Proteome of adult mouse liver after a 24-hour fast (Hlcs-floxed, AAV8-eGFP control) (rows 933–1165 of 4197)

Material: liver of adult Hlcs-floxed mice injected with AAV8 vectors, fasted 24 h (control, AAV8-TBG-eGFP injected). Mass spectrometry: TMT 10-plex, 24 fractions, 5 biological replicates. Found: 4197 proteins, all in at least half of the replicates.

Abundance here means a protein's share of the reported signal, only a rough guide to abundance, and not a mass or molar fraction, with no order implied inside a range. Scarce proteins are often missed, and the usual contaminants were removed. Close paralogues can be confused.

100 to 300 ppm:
id	protein name
2200002D01Rik	immortalization up-regulated protein
Abcf1	ATP-binding cassette sub-family F member 1
Acaa1a	3-ketoacyl-CoA thiolase A, peroxisomal
Acad10	Acyl-CoA dehydrogenase family member 10
Acad9	Complex I assembly factor ACAD9, mitochondrial
Acadsb	Short/branched chain specific acyl-CoA dehydrogenase, mitochondrial
Acp6	Lysophosphatidic acid phosphatase type 6
Actr2	Actin-related protein 2
Acyp1	acylphosphatase-1 isoform 1
Adi1	Acireductone dioxygenase
Ado	2-aminoethanethiol dioxygenase
Adrm1	Proteasomal ubiquitin receptor ADRM1
Ahcyl1	S-adenosylhomocysteine hydrolase-like protein 1
Aimp1	aminoacyl tRNA synthase complex-interacting multifunctional protein 1 isoform 1
Ambp	Protein AMBP
Anxa11	Annexin A11
Ap2b1	AP-2 complex subunit beta
Ap2m1	AP-2 complex subunit mu
Arf6	ADP-ribosylation factor 6
Atp11c	Phospholipid-transporting ATPase 11C
Atp5me	ATP synthase F(0) complex subunit e, mitochondrial
Bin1	myc box-dependent-interacting protein 1 isoform X6
Bpgm	Bisphosphoglycerate mutase
C9	Complement component C9
Ca5a	Carbonic anhydrase 5A, mitochondrial
Capn2	Calpain-2 catalytic subunit
Casp8	caspase-8 isoform X1
Ccdc47	PAT complex subunit CCDC47
Cdc73	Parafibromin
Ces2g	carboxylesterase 2-like precursor
Cfl2	Cofilin-2
Chmp4b	Charged multivesicular body protein 4b
Ciapin1	Anamorsin
Clint1	clathrin interactor 1 isoform 1
Clpp	ATP-dependent Clp protease proteolytic subunit, mitochondrial
Clpx	ATP-dependent clpX-like chaperone, mitochondrial
Coq9	Ubiquinone biosynthesis protein COQ9, mitochondrial
Creg1	Protein CREG1
Cse1l	Exportin-2
Csrp1	cysteine and glycine-rich protein 1 isoform X1
Cstb	Cystatin-B
Ctsl	Procathepsin L
Cxadr	Coxsackievirus and adenovirus receptor homolog
Cyp2c54	Cytochrome P450 2C54
Cyp2d10	Cytochrome P450 2D10
Cyp2d9	Cytochrome P450 2D9
Cyp3a13	Cytochrome P450 3A13
Cyp4v2	Cytochrome P450 4V2
Dcps	m7GpppX diphosphatase
Ddost	Dolichyl-diphosphooligosaccharide--protein glycosyltransferase 48 kDa subunit
Ddx19a	ATP-dependent RNA helicase DDX19A
Ddx5	probable ATP-dependent RNA helicase DDX5
Dglucy	D-glutamate cyclase, mitochondrial isoform 1
Dhrs11	Dehydrogenase/reductase SDR family member 11
Dpp3	Dipeptidyl peptidase 3
Drg1	Developmentally-regulated GTP-binding protein 1
Dync1i2	cytoplasmic dynein 1 intermediate chain 2 isoform 1
Ece1	Endothelin-converting enzyme 1
Eif3i	Eukaryotic translation initiation factor 3 subunit I
Eif3l	Eukaryotic translation initiation factor 3 subunit L
Eif4h	Eukaryotic translation initiation factor 4H
Enpep	Glutamyl aminopeptidase
Entpd5	ectonucleoside triphosphate diphosphohydrolase 5 isoform X1
Eps8l2	Epidermal growth factor receptor kinase substrate 8-like protein 2
Etf1	Eukaryotic peptide chain release factor subunit 1
Etnppl	Ethanolamine-phosphate phospho-lyase
Fabp5	Fatty acid-binding protein 5
Fahd2a	Oxaloacetate tautomerase Fahd2a, mitochondrial
FAM120A	Constitutive coactivator of PPAR-gamma-like protein 1
Fech	Ferrochelatase, mitochondrial
Fetub	Fetuin-B
Fis1	Mitochondrial fission 1 protein
Flna	Filamin-A
Gale	UDP-glucose 4-epimerase
Gimap4	GTPase IMAP family member 4
Gls2	Glutaminase liver isoform, mitochondrial
Gorasp2	Golgi reassembly-stacking protein 2
Gpx3	Glutathione peroxidase 3
Gsta2	Glutathione S-transferase A2
Gstm2	Glutathione S-transferase Mu 2
Gusb	Beta-glucuronidase
H1-0	Histone H1.0
H1-4	Histone H1.4
Hdhd3	Haloacid dehalogenase-like hydrolase domain-containing protein 3
Hint1	Adenosine 5'-monophosphoramidase HINT1
Hist1h2bp	Histone H2B type 1-P
Hm13	Signal peptide peptidase
Hnrnpm	Heterogeneous nuclear ribonucleoprotein M
Hnrnpul1	Heterogeneous nuclear ribonucleoprotein U-like protein 1
Hsd17b12	Very-long-chain 3-oxoacyl-CoA reductase
Hsd17b2	Estradiol 17-beta-dehydrogenase 2
Hspa1b	Heat shock 70 kDa protein 1B
Hspa4l	Heat shock 70 kDa protein 4L
Htatip2	oxidoreductase HTATIP2 isoform a precursor
Hykk	Hydroxylysine kinase
Idi1	Isopentenyl-diphosphate Delta-isomerase 1
Iigp1	Interferon-inducible GTPase 1
Irf3	Interferon regulatory factor 3
Iyd	Iodotyrosine deiodinase 1
Jup	Junction plakoglobin
Khdrbs1	KH domain-containing, RNA-binding, signal transduction-associated protein 1
Kpnb1	Importin subunit beta-1
Lamp1	Lysosome-associated membrane glycoprotein 1
Lgals9	Galectin-9
Lipa	Lysosomal acid lipase/cholesteryl ester hydrolase
Mbl1	Mannose-binding protein A
Mccc1	Methylcrotonoyl-CoA carboxylase subunit alpha, mitochondrial
Mcts1	Malignant T-cell-amplified sequence 1
Metap1	Methionine aminopeptidase 1
Metap2	Methionine aminopeptidase 2
Mettl7a1	methyltransferase-like protein 7A
Mix23	Protein MIX23
Mpst	3-mercaptopyruvate sulfurtransferase
Mri1	Methylthioribose-1-phosphate isomerase
Mrpl11	Large ribosomal subunit protein uL11m
Mtpn	Myotrophin
Naca	Nascent polypeptide-associated complex subunit alpha, muscle-specific form
Ndufaf4	NADH dehydrogenase [ubiquinone] 1 alpha subcomplex assembly factor 4
Ndufs3	NADH dehydrogenase [ubiquinone] iron-sulfur protein 3, mitochondrial
Ndufs7	NADH dehydrogenase [ubiquinone] iron-sulfur protein 7, mitochondrial
NP_001342578.1	glycerophosphocholine phosphodiesterase GPCPD1 isoform 4
NP_001342596.1	MICOS complex subunit Mic19
NP_001345235.1	UPF0729 protein C18orf32 homolog isoform 2
NP_001365722.1	probable aminopeptidase NPEPL1 isoform 1
Nudt19	Acyl-coenzyme A diphosphatase NUDT19
Ociad1	OCIA domain-containing protein 1
Ogfr	Opioid growth factor receptor
Oxsm	3-oxoacyl-[acyl-carrier-protein] synthase, mitochondrial
Pacsin2	protein kinase C and casein kinase substrate in neurons protein 2 isoform X2
Pacsin3	Protein kinase C and casein kinase II substrate protein 3
Papss2	Bifunctional 3'-phosphoadenosine 5'-phosphosulfate synthase 2
Pcyox1	Prenylcysteine oxidase 1
Pdhx	Pyruvate dehydrogenase protein X component, mitochondrial
Pebp1	Phosphatidylethanolamine-binding protein 1
Pex14	Peroxisomal membrane protein PEX14
Pfkfb1	6-phosphofructo-2-kinase/fructose-2,6-bisphosphatase 1
Pigr	Polymeric immunoglobulin receptor
Pitpnb	phosphatidylinositol transfer protein beta isoform isoform 1
Plaa	Phospholipase A-2-activating protein
Pm20d1	N-fatty-acyl-amino acid synthase/hydrolase PM20D1
Pon3	Serum paraoxonase/lactonase 3
Ppp1r7	Protein phosphatase 1 regulatory subunit 7
Ppt1	Palmitoyl-protein thioesterase 1
Prkar1a	cAMP-dependent protein kinase type I-alpha regulatory subunit
Prmt1	Protein arginine N-methyltransferase 1
Prpsap1	Phosphoribosyl pyrophosphate synthase-associated protein 1
Psmb1	Proteasome subunit beta type-1
Psmb4	Proteasome subunit beta type-4
Psmb5	Proteasome subunit beta type-5
Psmc4	26S proteasome regulatory subunit 6B
Psmc5	26S proteasome regulatory subunit 8
Psmd8	26S proteasome non-ATPase regulatory subunit 8
Ptpn11	Tyrosine-protein phosphatase non-receptor type 11
Pygb	Glycogen phosphorylase, brain form
Qars1	Glutamine--tRNA ligase
Rab1b	Ras-related protein Rab-1B
Rdh11	Retinol dehydrogenase 11
Rhoa	Transforming protein RhoA
Rin2	Ras and Rab interactor 2
Rnpep	Aminopeptidase B
Rpl10	Large ribosomal subunit protein uL16
Rpl19	Large ribosomal subunit protein eL19
Rpl38	Large ribosomal subunit protein eL38
Rplp2	Large ribosomal subunit protein P2
Rps15	Small ribosomal subunit protein uS19
Rps20	Small ribosomal subunit protein uS10
Rps21	Small ribosomal subunit protein eS21
Rtn4	Reticulon-4
Sae1	SUMO-activating enzyme subunit 1
Scarb1	Scavenger receptor class B member 1
Sec22b	Vesicle-trafficking protein SEC22b
Sec24d	protein transport protein Sec24D
Septin7	septin-7 isoform 1
Sf3b2	Splicing factor 3B subunit 2
Skp1	S-phase kinase-associated protein 1
Slc25a1	Tricarboxylate transport protein, mitochondrial
Slc25a11	Mitochondrial 2-oxoglutarate/malate carrier protein
Slc25a15	Mitochondrial ornithine transporter 1
Slc25a22	Mitochondrial glutamate carrier 1
Spryd4	SPRY domain-containing protein 4
Srp72	signal recognition particle subunit SRP72
Stbd1	Starch-binding domain-containing protein 1
Stoml2	Stomatin-like protein 2, mitochondrial
Tardbp	TAR DNA-binding protein 43
Tbcb	Tubulin-folding cofactor B
Tdo2	Tryptophan 2,3-dioxygenase
Tfg	protein TFG isoform 1
Thrap3	Thyroid hormone receptor-associated protein 3
Tmem205	Transmembrane protein 205
Tmem30a	Cell cycle control protein 50A
Tpm4	Tropomyosin alpha-4 chain
Tpt1	Translationally-controlled tumor protein
Trip11	thyroid receptor-interacting protein 11
Ttc38	Tetratricopeptide repeat protein 38
Tuba4a	Tubulin alpha-4A chain
Uap1l1	UDP-N-acetylhexosamine pyrophosphorylase-like protein 1
Uqcrq	Cytochrome b-c1 complex subunit 8
Usp47	ubiquitin carboxyl-terminal hydrolase 47 isoform 3
Vdac3	Non-selective voltage-gated ion channel VDAC3
Vps13c	Intermembrane lipid transfer protein VPS13C
Vps29	Vacuolar protein sorting-associated protein 29
Vps35	Vacuolar protein sorting-associated protein 35
XP_006495827.1	unconventional myosin-Ib isoform X1
XP_006495930.2	tensin-1 isoform X1
XP_006498632.1	biliverdin reductase A isoform X1
XP_006499087.1	dolichyl-diphosphooligosaccharide--protein glycosyltransferase subunit 2 isoform X1
XP_006500376.1	secernin-3 isoform X1
XP_006501105.2	3 beta-hydroxysteroid dehydrogenase/Delta 5-->4-isomerase type 3 isoform X1
XP_006512569.1	band 4.1-like protein 2 isoform X1
XP_006512631.1	mannosyl-oligosaccharide 1,2-alpha-mannosidase IA isoform X1
XP_006512860.1	ethylmalonyl-CoA decarboxylase isoform X1
XP_006514044.1	phenazine biosynthesis-like domain-containing protein 2 isoform X1
XP_006514407.1	ubiquitin-conjugating enzyme E2 N isoform X1
XP_006520020.1	complement component C6 isoform X1
XP_006523737.1	H-2 class I histocompatibility antigen, K-W28 alpha chain isoform X3
XP_006526667.1	atlastin-3 isoform X1
XP_006527649.1	probable ubiquitin carboxyl-terminal hydrolase FAF-X isoform X1
XP_006530175.1	acetyl-CoA carboxylase 2 isoform X1
XP_006530478.1	CAP-Gly domain-containing linker protein 1 isoform X7
XP_006530810.1	lysosomal alpha-mannosidase isoform X1
XP_006534278.1	C-Jun-amino-terminal kinase-interacting protein 4 isoform X6
XP_006535203.1	general vesicular transport factor p115 isoform X1
XP_006539175.1	60S ribosomal protein L11 isoform X1
XP_011242567.1	cytidine monophosphate-N-acetylneuraminic acid hydroxylase isoform X1
XP_017169936.1	39S ribosomal protein L22, mitochondrial isoform X1
XP_017171158.1	complement C5 isoform X1
XP_017173651.1	cytochrome P450 2C44 isoform X1
XP_030101044.1	protein canopy homolog 2 isoform X1
XP_030108487.1	all-trans-retinol dehydrogenase
XP_036013148.1	protein phosphatase 1A isoform X1
XP_036014451.1	fermitin family homolog 2 isoform X3
XP_036019047.1	far upstream element-binding protein 1 isoform X6
Xylb	Xylulose kinase